**Proteins in the heavy polysome fraction from unstressed Saccharomyces cerevisiae (rows 1–339 of 678)**

Formaldehyde-crosslinked cytoplasmic extracts of BY4741 yeast were fractionated on 15–50% sucrose gradients. The deepest fraction collected holds heavy polysomes, where mRNAs carry many ribosomes. It was analysed by label-free mass spectrometry.

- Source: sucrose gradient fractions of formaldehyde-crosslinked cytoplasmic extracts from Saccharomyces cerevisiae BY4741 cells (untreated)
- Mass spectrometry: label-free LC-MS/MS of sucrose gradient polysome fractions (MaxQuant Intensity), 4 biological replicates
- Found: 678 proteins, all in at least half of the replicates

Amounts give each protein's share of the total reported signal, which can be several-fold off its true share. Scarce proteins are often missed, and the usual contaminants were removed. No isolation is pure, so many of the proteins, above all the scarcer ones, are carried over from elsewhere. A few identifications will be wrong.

Rank,Gene,Name,Share (%),Detected in,Annotated in
1,RPS3,Small ribosomal subunit protein uS3,4.5,4/4,cytoplasm
2,ASC1,Small ribosomal subunit protein RACK1,3.6,4/4,cytoplasm
3,RPP0,Large ribosomal subunit protein uL10,3.4,4/4,cytoplasm
4,RPS18B/RPS18A,Small ribosomal subunit protein uS13B,3.2,4/4,cytoplasm
5,RPL20B/RPL20A,Large ribosomal subunit protein eL20B,3,4/4,cytoplasm
6,RPL11B/RPL11A,Large ribosomal subunit protein uL5B,2.5,4/4,cytoplasm and nucleus
7,RPS20,Small ribosomal subunit protein uS10,2.5,4/4,cytoplasm
8,RPS13,Small ribosomal subunit protein uS15,2.5,4/4,cytoplasm
9,RPS11B/RPS11A,Small ribosomal subunit protein uS17B,2.4,4/4,cytoplasm
10,RPS8B/RPS8A,Small ribosomal subunit protein eS8B,2.2,4/4,cytoplasm
11,TEF1,Elongation factor 1-alpha,2.1,4/4,cytoplasm and cytoskeleton
12,RPS5,Small ribosomal subunit protein uS7,1.9,4/4,cytoplasm
13,RPL27A/RPL27B,Large ribosomal subunit protein eL27A,1.9,4/4,cytoplasm
14,RPL12B/RPL12A,Large ribosomal subunit protein uL11B,1.9,4/4,cytoplasm
15,RPS6B/RPS6A,Small ribosomal subunit protein eS6B,1.8,4/4,cytoplasm and nucleus
16,CDC19,Pyruvate kinase 1,1.7,4/4,
17,RPL25,Large ribosomal subunit protein uL23,1.6,4/4,cytoplasm
18,RPL3,Large ribosomal subunit protein uL3,1.6,4/4,cytoplasm
19,RPS24B/RPS24A,Small ribosomal subunit protein eS24B,1.4,4/4,cytoplasm
20,RPS17B/RPS17A,Small ribosomal subunit protein eS17B,1.4,4/4,cytoplasm
21,RPL23B/RPL23A,Large ribosomal subunit protein uL14B,1.3,4/4,cytoplasm
22,ENO2,Enolase 2,1.3,4/4,cytoplasm
23,RPL2B/RPL2A,Large ribosomal subunit protein uL2B,1.3,4/4,cytoplasm
24,RPL30,Large ribosomal subunit protein eL30,1.2,4/4,cytoplasm
25,RPS1B,Small ribosomal subunit protein eS1B,1.2,4/4,cytoplasm
26,RPL10,Large ribosomal subunit protein uL16,1.2,4/4,cytoplasm
27,PGK1,Phosphoglycerate kinase,1.1,4/4,cytoplasm and mitochondrion
28,RPL18B/RPL18A,Large ribosomal subunit protein eL18B,1.1,4/4,cytoplasm
29,RPS16B/RPS16A,Small ribosomal subunit protein uS9B,1.1,4/4,cytoplasm
30,PDC1,Pyruvate decarboxylase isozyme 1,1.1,4/4,cytoplasm and nucleus
31,ADE3,"C-1-tetrahydrofolate synthase, cytoplasmic",1.1,4/4,cytoplasm and nucleus
32,CLU1,Clustered mitochondria protein 1,1,4/4,cytoplasm
33,ADH1,Alcohol dehydrogenase 1,1,4/4,cytoplasm
34,OLA1,Obg-like ATPase 1,0.97,4/4,cytoplasm
35,PAB1,"Polyadenylate-binding protein, cytoplasmic and nuclear",0.95,4/4,cytoplasm and nucleus
36,RPS4B/RPS4A,Small ribosomal subunit protein eS4B,0.95,4/4,cytoplasm
37,EFT1,Elongation factor 2,0.94,4/4,cytoplasm
38,RPL5,Large ribosomal subunit protein uL18,0.92,4/4,cytoplasm and nucleus
39,RPL16B,Large ribosomal subunit protein uL13B,0.92,4/4,cytoplasm
40,RPL1B/RPL1A,Large ribosomal subunit protein uL1B,0.92,4/4,cytoplasm
41,YEF3,Elongation factor 3A,0.86,4/4,cytoplasm and cytosol
42,RPS22B/RPS22A,Small ribosomal subunit protein uS8B,0.86,4/4,cytoplasm
43,STM1,Suppressor protein STM1,0.78,4/4,cytoplasm and nucleus
44,RPS1A,Small ribosomal subunit protein eS1A,0.76,4/4,cytoplasm
45,RPS27B/RPS27A,Small ribosomal subunit protein eS27B,0.7,4/4,cytoplasm
46,RPL19B/RPL19A,Large ribosomal subunit protein eL19,0.7,4/4,cytoplasm
47,RPS15,Small ribosomal subunit protein uS19,0.68,4/4,cytoplasm
48,RPS7A,Small ribosomal subunit protein eS7A,0.68,4/4,cytoplasm and nucleus
49,RPS2,Small ribosomal subunit protein uS5,0.65,4/4,cytoplasm and nucleus
50,RPL28,Large ribosomal subunit protein uL15,0.62,4/4,cytoplasm
51,RPS7B,Small ribosomal subunit protein eS7B,0.62,4/4,cytoplasm and nucleus
52,RPS12,Small ribosomal subunit protein eS12,0.61,4/4,cytoplasm
53,SSB2,Ribosome-associated molecular chaperone SSB2,0.61,4/4,cytoplasm
54,RPL16A,Large ribosomal subunit protein uL13A,0.56,4/4,cytoplasm
55,RPS26A/RPS26B,Small ribosomal subunit protein eS26A,0.52,4/4,cytoplasm
56,RPL35B/RPL35A,Large ribosomal subunit protein uL29B,0.51,4/4,cytoplasm
57,RPL43B/RPL43A,Large ribosomal subunit protein eL43B,0.5,4/4,cytoplasm
58,RPS31/RPL40B/RPL40A/…,Ubiquitin-ribosomal protein eS31 fusion protein,0.47,4/4,cytoplasm and nucleus
59,RPL9A,Large ribosomal subunit protein uL6A,0.44,4/4,cytoplasm
60,GPM1,Phosphoglycerate mutase 1,0.39,4/4,cytoplasm and mitochondrion
61,SSB1,Ribosome-associated molecular chaperone SSB1,0.39,4/4,cytoplasm
62,RPL22A,Large ribosomal subunit protein eL22A,0.36,4/4,cytoplasm
63,TPI1,Triosephosphate isomerase,0.34,4/4,
64,FAS1,Fatty acid synthase subunit beta,0.33,4/4,
65,FBA1,Fructose-bisphosphate aldolase,0.33,4/4,
66,SHM1,"Serine hydroxymethyltransferase, mitochondrial",0.31,4/4,mitochondrion
67,TIF1,ATP-dependent RNA helicase eIF4A,0.28,4/4,cytoplasm
68,SCP160,Protein SCP160,0.27,4/4,endoplasmic reticulum and nucleus
69,FAS2,Fatty acid synthase subunit alpha,0.27,4/4,
70,RPL6B,Large ribosomal subunit protein eL6B,0.26,4/4,cytoplasm
71,RPL38,Large ribosomal subunit protein eL38,0.26,4/4,cytoplasm
72,RPL33A,Large ribosomal subunit protein eL33A,0.25,4/4,cytoplasm
73,RPS28A,Small ribosomal subunit protein eS28A,0.25,4/4,cytoplasm
74,RPL13B,Large ribosomal subunit protein eL13B,0.25,4/4,cytoplasm
75,RPS23B/RPS23A,Small ribosomal subunit protein uS12B,0.23,4/4,cytoplasm
76,RPL34A/RPL34B,Large ribosomal subunit protein eL34A,0.23,4/4,cytoplasm
77,ALD6,"Magnesium-activated aldehyde dehydrogenase, cytosolic",0.23,4/4,cytoplasm
78,RPL32,Large ribosomal subunit protein eL32,0.23,4/4,cytoplasm
79,IMD4,Inosine-5'-monophosphate dehydrogenase 4,0.21,4/4,cytoplasm
80,MET6,5-methyltetrahydropteroyltriglutamate--homocysteine methyltransferase,0.21,4/4,
81,RPP2B,Large ribosomal subunit protein P2B,0.2,4/4,cytoplasm
82,RPL7A,Large ribosomal subunit protein uL30A,0.19,3/4,cytoplasm
83,ACC1,Acetyl-CoA carboxylase,0.19,4/4,cytoplasm and endoplasmic reticulum
84,MIS1,"C-1-tetrahydrofolate synthase, mitochondrial",0.19,4/4,mitochondrion
85,AHP1,Peroxiredoxin AHP1,0.19,4/4,cytoplasm
86,RPP2A,Large ribosomal subunit protein P2A,0.18,4/4,cytoplasm
87,RPS25A/RPS25B,Small ribosomal subunit protein eS25A,0.18,4/4,cytoplasm
88,PGI1,Glucose-6-phosphate isomerase,0.18,4/4,cytoplasm and cytosol
89,ACT1,Actin,0.16,4/4,cytoplasm and cytoskeleton
90,RPS9B,Small ribosomal subunit protein uS4B,0.14,4/4,cytoplasm and nucleus
91,RPS30B/RPS30A,Small ribosomal subunit protein eS30B,0.14,4/4,cytoplasm
92,RPS14A,Small ribosomal subunit protein uS11A,0.14,4/4,cytoplasm and nucleus
93,IMD3,Inosine-5'-monophosphate dehydrogenase 3,0.13,4/4,cytoplasm
94,PRT1,Eukaryotic translation initiation factor 3 subunit B,0.13,4/4,cytoplasm
95,RPL15A,Large ribosomal subunit protein eL15A,0.13,4/4,cytoplasm
96,RPL8B,Large ribosomal subunit protein eL8B,0.12,4/4,cytoplasm
97,URA2,Multifunctional protein URA2,0.12,4/4,cytoplasm
98,RPL6A,Large ribosomal subunit protein eL6A,0.12,4/4,cytoplasm
99,TEF4,Elongation factor 1-gamma 2,0.12,4/4,cytoplasm
100,EGD2,Nascent polypeptide-associated complex subunit alpha,0.12,4/4,cytoplasm and nucleus
101,NEW1,[NU+] prion formation protein 1,0.12,4/4,cytoplasm and nucleus
102,SSA2,Heat shock protein SSA2,0.12,4/4,cytoplasm and secreted
103,VMA1,V-type proton ATPase catalytic subunit A,0.11,4/4,vacuole
104,DED1,ATP-dependent RNA helicase DED1,0.11,4/4,cytoplasm
105,MBF1,Multiprotein-bridging factor 1,0.11,4/4,cytoplasm and nucleus
106,RBG1,Ribosome-interacting GTPase 1,0.11,4/4,cytoplasm
107,PFK2,ATP-dependent 6-phosphofructokinase subunit beta,0.11,4/4,cytoplasm and mitochondrion
108,SRO9,RNA-binding protein SRO9,0.11,4/4,cytoplasm
109,GCN1,eIF-2-alpha kinase activator GCN1,0.11,4/4,cytoplasm
110,GUS1,"Glutamate--tRNA ligase, cytoplasmic",0.1,4/4,cytoplasm and mitochondrion
111,NAT1,N-terminal acetyltransferase A complex subunit NAT1,0.1,4/4,cytoplasm
112,EFB1,Elongation factor 1-beta,0.1,4/4,
113,RPG1,Eukaryotic translation initiation factor 3 subunit A,0.099,4/4,cytoplasm
114,PFK1,ATP-dependent 6-phosphofructokinase subunit alpha,0.097,4/4,cytoplasm and mitochondrion
115,ILV5,"Ketol-acid reductoisomerase, mitochondrial",0.096,4/4,mitochondrion
116,PSA1,Mannose-1-phosphate guanyltransferase,0.096,4/4,cytoplasm
117,RPL24A,Large ribosomal subunit protein eL24A,0.096,4/4,cytoplasm
118,SSA1,Heat shock protein SSA1,0.095,4/4,cytoplasm and secreted
119,HSP60,"Heat shock protein 60, mitochondrial",0.094,4/4,mitochondrion
120,XRN1,5'-3' exoribonuclease 1,0.094,4/4,cytoplasm and perinuclear region
121,RPS0B,Small ribosomal subunit protein uS2B,0.091,4/4,cytoplasm
122,DPS1,"Aspartate--tRNA ligase, cytoplasmic",0.09,4/4,cytoplasm
123,RPL9B,Large ribosomal subunit protein uL6B,0.084,4/4,cytoplasm
124,RPL33B,Large ribosomal subunit protein eL33B,0.084,4/4,cytoplasm
125,GCD11,Eukaryotic translation initiation factor 2 subunit gamma,0.084,4/4,cytoplasm and cytosol
126,SAH1,Adenosylhomocysteinase,0.083,4/4,
127,SHM2,"Serine hydroxymethyltransferase, cytosolic",0.083,4/4,cytoplasm
128,GND1,"6-phosphogluconate dehydrogenase, decarboxylating 1",0.082,4/4,cytoplasm
129,RLI1,Translation initiation factor RLI1,0.081,4/4,cytoplasm and nucleus
130,RPL8A,Large ribosomal subunit protein eL8A,0.081,4/4,cytoplasm
131,SSC1,"Import motor subunit, mitochondrial",0.08,4/4,mitochondrion
132,CDC60,"Leucine--tRNA ligase, cytoplasmic",0.077,4/4,cytoplasm
133,CDC33,Eukaryotic translation initiation factor 4E,0.077,4/4,cytoplasm and nucleus
134,TIF34,Eukaryotic translation initiation factor 3 subunit I,0.073,4/4,cytoplasm
135,THS1,"Threonine--tRNA ligase, cytoplasmic",0.073,4/4,cytoplasm
136,NIP1,Eukaryotic translation initiation factor 3 subunit C,0.071,4/4,cytoplasm
137,VMA2,V-type proton ATPase subunit B,0.069,4/4,vacuole
138,SSE1,Heat shock protein homolog SSE1,0.067,4/4,cytoplasm
139,FPR1,FK506-binding protein 1,0.067,4/4,cytoplasm and mitochondrion
140,ILS1,"Isoleucine--tRNA ligase, cytoplasmic",0.066,4/4,cytoplasm
141,BFR1,Nuclear segregation protein BFR1,0.066,4/4,
142,TDH3,Glyceraldehyde-3-phosphate dehydrogenase 3,0.064,4/4,cytoplasm and mitochondrion
143,TSA1,Peroxiredoxin TSA1,0.063,4/4,cytoplasm
144,RPL24B,Large ribosomal subunit protein eL24B,0.062,4/4,cytoplasm
145,HXK2,Hexokinase-2,0.062,4/4,
146,TAL1,Transaldolase,0.061,4/4,
147,RPL26A,Large ribosomal subunit protein uL24A,0.061,3/4,cytoplasm
148,CPR1,Peptidyl-prolyl cis-trans isomerase,0.061,4/4,cytoplasm and nucleus
149,RPS10A/RPS10B,Small ribosomal subunit protein eS10A,0.06,4/4,cytoplasm
150,RPL26B,Large ribosomal subunit protein uL24B,0.06,4/4,cytoplasm
151,RPS29A,Small ribosomal subunit protein uS14A,0.059,4/4,cytoplasm
152,IPP1,Inorganic pyrophosphatase,0.052,4/4,cytoplasm
153,SUP45,Eukaryotic peptide chain release factor subunit 1,0.051,4/4,cytoplasm
154,GDH1,NADP-specific glutamate dehydrogenase 1,0.051,4/4,
155,ADO1,Adenosine kinase,0.051,4/4,
156,SSD1,Protein SSD1,0.05,4/4,
157,SEC53,Phosphomannomutase,0.05,4/4,cytoplasm
158,TIF35,Eukaryotic translation initiation factor 3 subunit G,0.049,4/4,cytoplasm
159,TMA19,Translationally-controlled tumor protein homolog,0.047,4/4,cytoplasm and cytoskeleton
160,DIS3,Exosome complex exonuclease DIS3,0.047,4/4,cytoplasm and mitochondrion
161,VAS1,"Valine--tRNA ligase, mitochondrial",0.046,4/4,cytoplasm and mitochondrion
162,ETR1,"Enoyl-[acyl-carrier-protein] reductase, mitochondrial",0.045,4/4,mitochondrion
163,FUN12,Eukaryotic translation initiation factor 5B,0.044,4/4,cytoplasm
164,TKL1,Transketolase 1,0.043,4/4,
165,GUA1,GMP synthase [glutamine-hydrolyzing],0.043,4/4,cytoplasm and cytosol
166,ARB1,ABC transporter ATP-binding protein ARB1,0.042,4/4,cytoplasm and nucleus
167,RPL7B,Large ribosomal subunit protein uL30B,0.041,4/4,cytoplasm
168,GRS1,"Glycine--tRNA ligase 1, mitochondrial",0.041,4/4,cytoplasm and mitochondrion
169,SBP1,Single-stranded nucleic acid-binding protein,0.039,4/4,cytoplasm and nucleus
170,GLN1,Glutamine synthetase,0.039,4/4,cytoplasm
171,CYS3,Cystathionine gamma-lyase,0.039,4/4,cytoplasm
172,RPL36B,Large ribosomal subunit protein eL36B,0.038,4/4,cytoplasm
173,ALA1,"Alanine--tRNA ligase, mitochondrial",0.038,4/4,cytoplasm and mitochondrion
174,ENO1,Enolase 1,0.037,4/4,cytoplasm
175,YGR054W,Eukaryotic translation initiation factor 2A,0.037,4/4,
176,CYS4,Cystathionine beta-synthase,0.037,4/4,
177,RPS21B,Small ribosomal subunit protein eS21B,0.036,4/4,cytoplasm
178,SES1,"Serine--tRNA ligase, cytoplasmic",0.035,4/4,cytoplasm and cytosol
179,PMA1/PMA2,Plasma membrane ATPase 1,0.035,4/4,cell membrane
180,DED81,"Asparagine--tRNA ligase, cytoplasmic",0.034,4/4,cytoplasm and cytosol
181,ACO1,"Aconitate hydratase, mitochondrial",0.033,4/4,mitochondrion and cytoplasm
182,RPS21A,Small ribosomal subunit protein eS21A,0.033,4/4,cytoplasm
183,ADE6,Phosphoribosylformylglycinamidine synthase,0.033,4/4,cytoplasm
184,RPA190,DNA-directed RNA polymerase I subunit RPA190,0.033,4/4,nucleus and nucleolus
185,YHR020W,Putative proline--tRNA ligase YHR020W,0.032,4/4,
186,UGP1,UTP--glucose-1-phosphate uridylyltransferase,0.032,4/4,
187,ADE57,"Bifunctional purine biosynthetic protein ADE5,7",0.032,4/4,cytoplasm
188,MES1,"Methionine--tRNA ligase, cytoplasmic",0.032,4/4,cytoplasm
189,CCT8,T-complex protein 1 subunit theta,0.032,4/4,cytoplasm
190,THR4,Threonine synthase,0.032,4/4,
191,NOG1,Nucleolar GTP-binding protein 1,0.031,4/4,nucleus and nucleolus
192,COF1,Cofilin,0.031,4/4,cytoplasm and cytoskeleton
193,KRS1,"Lysine--tRNA ligase, cytoplasmic",0.031,4/4,cytoplasm
194,TIF3,Eukaryotic translation initiation factor 4B,0.03,4/4,
195,CDC48,Cell division control protein 48,0.029,4/4,microsome and endoplasmic reticulum
196,TIF4631,Eukaryotic initiation factor 4F subunit p150,0.029,4/4,cytoplasm and p-body
197,TUB2,Tubulin beta chain,0.029,4/4,cytoplasm and cytoskeleton
198,SOD1,Superoxide dismutase [Cu-Zn],0.029,4/4,cytoplasm and mitochondrion
199,ATP2,"ATP synthase subunit beta, mitochondrial",0.029,4/4,mitochondrion
200,BMH1,Protein BMH1,0.028,4/4,
201,ATP1,"ATP synthase subunit alpha, mitochondrial",0.028,4/4,mitochondrion
202,TSL1,Trehalose synthase complex regulatory subunit TSL1,0.027,3/4,cytoplasm
203,UBP3,Ubiquitin carboxyl-terminal hydrolase 3,0.027,4/4,
204,HSC82,ATP-dependent molecular chaperone HSC82,0.027,4/4,cytoplasm and mitochondrion
205,CAM1,Elongation factor 1-gamma 1,0.026,4/4,cytoplasm and nucleus
206,ADH6,NADP-dependent alcohol dehydrogenase 6,0.026,4/4,cytoplasm and nucleus
207,KAP123,Importin subunit beta-4,0.026,4/4,cytoplasm and nucleus
208,ERG10,Acetyl-CoA acetyltransferase,0.026,4/4,cytoplasm and cytosol
209,GVP36,Protein GVP36,0.026,4/4,Golgi
210,YRA1,RNA annealing protein YRA1,0.025,4/4,nucleus
211,YDR341C,"Arginine--tRNA ligase, cytoplasmic",0.025,4/4,cytoplasm and cytosol
212,HIS4,Histidine biosynthesis trifunctional protein,0.025,4/4,
213,PUB1,Nuclear and cytoplasmic polyadenylated RNA-binding protein PUB1,0.025,4/4,cytoplasm and nucleus
214,TIF5,Eukaryotic translation initiation factor 5,0.024,4/4,
215,RRB1,Ribosome assembly protein RRB1,0.024,4/4,nucleus
216,MAP1,Methionine aminopeptidase 1,0.024,4/4,cytoplasm
217,CCT7,T-complex protein 1 subunit eta,0.024,4/4,cytoplasm
218,EGD1,Nascent polypeptide-associated complex subunit beta-1,0.023,4/4,cytoplasm and nucleus
219,ARO8,Aromatic/aminoadipate aminotransferase 1,0.022,4/4,cytoplasm
220,VPS1,Vacuolar protein sorting-associated protein 1,0.022,4/4,cytoplasm and cytoskeleton
221,SAM1,S-adenosylmethionine synthase 1,0.022,4/4,
222,SUI3,Eukaryotic translation initiation factor 2 subunit beta,0.022,4/4,cytoplasm and cytosol
223,ERG13,Hydroxymethylglutaryl-CoA synthase,0.022,4/4,
224,HOM6,Homoserine dehydrogenase,0.022,4/4,
225,ARD1,N-terminal acetyltransferase A complex catalytic subunit ARD1,0.021,4/4,cytoplasm
226,AAT2,"Aspartate aminotransferase, cytoplasmic",0.021,4/4,cytoplasm and peroxisome
227,MMF1,"Protein MMF1, mitochondrial",0.021,4/4,mitochondrion
228,RPA135,DNA-directed RNA polymerase I subunit RPA135,0.021,4/4,nucleus and nucleolus
229,CDC39,General negative regulator of transcription subunit 1,0.02,4/4,cytoplasm and nucleus
230,TRP5,Tryptophan synthase,0.02,4/4,
231,CSI2,Chitin synthase 3 complex protein CSI2,0.02,4/4,
232,TRR1,Thioredoxin reductase 1,0.02,4/4,cytoplasm and mitochondrion
233,RPL42B/RPL42A,Large ribosomal subunit protein eL42B,0.02,4/4,cytoplasm
234,RPS29B,Small ribosomal subunit protein uS14B,0.02,4/4,cytoplasm
235,RNR4,Ribonucleoside-diphosphate reductase small chain 2,0.02,4/4,nucleus
236,RPL22B,Large ribosomal subunit protein eL22B,0.02,4/4,cytoplasm
237,GLN4,Glutamine--tRNA ligase,0.019,4/4,
238,CCT2,T-complex protein 1 subunit beta,0.019,4/4,cytoplasm
239,TPS2,Trehalose-phosphatase,0.019,3/4,cytoplasm
240,RNR2,Ribonucleoside-diphosphate reductase small chain 1,0.019,4/4,nucleus
241,ADE17,Bifunctional purine biosynthesis protein ADE17,0.019,4/4,cytoplasm and cytosol
242,TYS1,"Tyrosine--tRNA ligase, cytoplasmic",0.018,4/4,cytoplasm and nucleus
243,CPA2,Carbamoyl phosphate synthase arginine-specific large chain,0.018,4/4,cytoplasm
244,CCT3,T-complex protein 1 subunit gamma,0.018,4/4,cytoplasm
245,SUP35,Eukaryotic peptide chain release factor GTP-binding subunit,0.018,4/4,cytoplasm
246,RPL14A,Large ribosomal subunit protein eL14A,0.018,3/4,cytoplasm
247,RVB1,RuvB-like protein 1,0.018,4/4,nucleus
248,HEK2,Heterogeneous nuclear rnp K-like protein 2,0.017,4/4,cytoplasm and p-body
249,BMH2,Protein BMH2,0.017,4/4,cytoplasm and nucleus
250,DLD3,D-2-hydroxyglutarate--pyruvate transhydrogenase DLD3,0.017,4/4,cytoplasm
251,GLT1,Glutamate synthase [NADH],0.017,4/4,
252,SCL1,Proteasome subunit alpha type-1,0.017,4/4,cytoplasm and nucleus
253,YDJ1,Mitochondrial protein import protein MAS5,0.017,4/4,cytoplasm and perinuclear region
254,TMA46,Translation machinery-associated protein 46,0.017,4/4,cytoplasm
255,HOM2,Aspartate-semialdehyde dehydrogenase,0.016,4/4,cytoplasm and cytosol
256,YMR178W,Uncharacterized protein YMR178W,0.016,4/4,
257,URA1,Dihydroorotate dehydrogenase (fumarate),0.016,4/4,cytoplasm
258,DHH1,ATP-dependent RNA helicase DHH1,0.016,4/4,cytoplasm and p-body
259,KRE33,RNA cytidine acetyltransferase,0.016,4/4,nucleus and nucleolus
260,GUK1,Guanylate kinase,0.016,4/4,
261,NOT3,General negative regulator of transcription subunit 3,0.015,4/4,cytoplasm and nucleus
262,FRS1,Phenylalanine--tRNA ligase beta subunit,0.015,4/4,cytoplasm
263,CCT4,T-complex protein 1 subunit delta,0.015,4/4,cytoplasm
264,SUB2,ATP-dependent RNA helicase SUB2,0.015,4/4,nucleus
265,PMI40,Mannose-6-phosphate isomerase,0.015,4/4,cytoplasm
266,ERG20,Farnesyl pyrophosphate synthase,0.015,4/4,
267,SPE3,Spermidine synthase SPE3,0.015,4/4,
268,RPL17B,Large ribosomal subunit protein uL22B,0.015,4/4,cytoplasm
269,TDH2,Glyceraldehyde-3-phosphate dehydrogenase 2,0.015,4/4,cytoplasm
270,COP1,Coatomer subunit alpha,0.015,4/4,cytoplasm and Golgi
271,YDL124W,NADPH-dependent alpha-keto amide reductase,0.014,4/4,cytoplasm and nucleus
272,HTS1,"Histidine--tRNA ligase, mitochondrial",0.014,4/4,cytoplasm and mitochondrion
273,RPN1,26S proteasome regulatory subunit RPN1,0.014,4/4,
274,SEC27,Coatomer subunit beta',0.014,4/4,cytoplasm and Golgi
275,SEC21,Coatomer subunit gamma,0.014,4/4,cytoplasm and Golgi
276,RPL37A,Large ribosomal subunit protein eL37A,0.014,4/4,cytoplasm
277,STI1,Heat shock protein STI1,0.014,4/4,cytoplasm
278,ABP1,Actin-binding protein,0.014,4/4,cytoplasm and cytoskeleton
279,ARO1,Pentafunctional AROM polypeptide,0.014,4/4,cytoplasm
280,GPP1,Glycerol-1-phosphate phosphohydrolase 1,0.013,4/4,cytoplasm and nucleus
281,SUI2,Eukaryotic translation initiation factor 2 subunit alpha,0.013,4/4,cytoplasm and cytosol
282,HEL2,E3 ubiquitin-protein ligase HEL2,0.013,4/4,cytoplasm
283,CHC1,Clathrin heavy chain,0.013,4/4,cytoplasmic vesicle membrane and membrane
284,YPL225W,Protein PBDC1 homolog,0.013,4/4,cytoplasm
285,ADE13,Adenylosuccinate lyase,0.012,4/4,
286,ILV2,"Acetolactate synthase catalytic subunit, mitochondrial",0.012,4/4,mitochondrion
287,TDH1,Glyceraldehyde-3-phosphate dehydrogenase 1,0.012,4/4,cytoplasm
288,SYH1,SMY2 homolog 2,0.012,4/4,cytoplasm
289,ZWF1,Glucose-6-phosphate 1-dehydrogenase,0.012,4/4,
290,GLY1,Low specificity L-threonine aldolase,0.012,4/4,
291,SEC14,SEC14 cytosolic factor,0.012,4/4,Golgi and cytoplasm
292,NPL3,Serine/arginine (SR)-type shuttling mRNA binding protein NPL3,0.012,4/4,cytoplasm and nucleus
293,PBP1,PAB1-binding protein 1,0.012,4/4,cytoplasm and nucleus
294,TCP1,T-complex protein 1 subunit alpha,0.012,4/4,cytoplasm
295,GDH2,NAD-specific glutamate dehydrogenase,0.012,4/4,
296,DAK1,Dihydroxyacetone kinase 1,0.012,4/4,
297,ARO4,"Phospho-2-dehydro-3-deoxyheptonate aldolase, tyrosine-inhibited",0.012,4/4,
298,BAT1,"Branched-chain-amino-acid aminotransferase, mitochondrial",0.011,4/4,mitochondrion
299,TRX2,Thioredoxin-2,0.011,4/4,cytoplasm and Golgi
300,YEL025C,Uncharacterized protein YEL025C,0.011,4/4,membrane
301,RNA1,Ran GTPase-activating protein 1,0.011,4/4,cytoplasm
302,ILV3,"Dihydroxy-acid dehydratase, mitochondrial",0.011,4/4,mitochondrion
303,ASN2,Asparagine synthetase [glutamine-hydrolyzing] 2,0.011,4/4,
304,YMR226C,NADP-dependent 3-hydroxy acid dehydrogenase,0.011,4/4,cytoplasm and nucleus
305,ADE2,Phosphoribosylaminoimidazole carboxylase,0.011,4/4,
306,GCN20,Protein GCN20,0.011,4/4,
307,ARO2,Chorismate synthase ARO2,0.011,4/4,
308,MVD1,Diphosphomevalonate decarboxylase,0.011,4/4,
309,THR1,Homoserine kinase,0.011,4/4,
310,DUG1,Cys-Gly metallodipeptidase DUG1,0.011,4/4,cytoplasm and mitochondrion
311,SAC6,Fimbrin,0.011,4/4,
312,ADE12,Adenylosuccinate synthetase,0.011,4/4,cytoplasm
313,GFA1,Glutamine--fructose-6-phosphate aminotransferase [isomerizing],0.011,4/4,
314,SIS1,Protein SIS1,0.01,4/4,cytoplasm and nucleus
315,RTN1,Reticulon-like protein 1,0.01,4/4,endoplasmic reticulum
316,PRE2,Proteasome subunit beta type-5,0.01,4/4,cytoplasm and nucleus
317,GPD1,Glycerol-3-phosphate dehydrogenase [NAD(+)] 1,0.01,4/4,cytoplasm and peroxisome
318,UBA1,Ubiquitin-activating enzyme E1 1,0.01,4/4,cytoplasm and nucleus
319,ARF1,ADP-ribosylation factor 1,0.01,4/4,Golgi
320,TY1B-OL,Transposon Ty1-OL Gag-Pol polyprotein,0.01,3/4,cytoplasm and nucleus
321,ARX1,Probable metalloprotease ARX1,0.01,4/4,cytoplasm and nucleus
322,SMT3,Ubiquitin-like protein SMT3,0.0098,4/4,
323,SAM2,S-adenosylmethionine synthase 2,0.0097,4/4,
324,GSP1,GTP-binding nuclear protein GSP1/CNR1,0.0097,3/4,nucleus
325,VMA5,V-type proton ATPase subunit C,0.0095,4/4,vacuole
326,DOM34,Protein DOM34,0.0095,4/4,cytoplasm
327,HTB2/HTB1,Histone H2B.2,0.0094,4/4,nucleus and chromosome
328,URA5,Orotate phosphoribosyltransferase 1,0.0094,3/4,
329,RPT1,26S proteasome regulatory subunit 7 homolog,0.0093,4/4,cytoplasm and nucleus
330,URA7,CTP synthase 1,0.0093,4/4,
331,PBP4,Protein PBP4,0.0091,4/4,cytoplasm and nucleus
332,ADK1,Adenylate kinase,0.0091,4/4,cytoplasm and cytosol
333,RPN2,26S proteasome regulatory subunit RPN2,0.0091,4/4,
334,LIA1,Deoxyhypusine hydroxylase,0.0089,4/4,cytoplasm and nucleus
335,MAP2,Methionine aminopeptidase 2,0.0087,4/4,cytoplasm
336,GFD2,Good for full DBP5 activity protein 2,0.0087,3/4,
337,TWF1,Twinfilin-1,0.0086,4/4,cytoplasm and cytoskeleton
338,LEU1,3-isopropylmalate dehydratase,0.0086,4/4,
339,RPO21,DNA-directed RNA polymerase II subunit RPB1,0.0086,4/4,nucleus

Ribosomal proteins dominate, led by uS3, RACK1 and uL10. CLU1, a large protein reported to bind mRNAs and ribosomes, ranks among the more prominent non-ribosomal proteins alongside ADE3, OLA1 and PAB1. The cap-binding initiation factor eIF4E (CDC33) is also detected. Values are each protein's share of the fraction's total signal, not absolute amounts.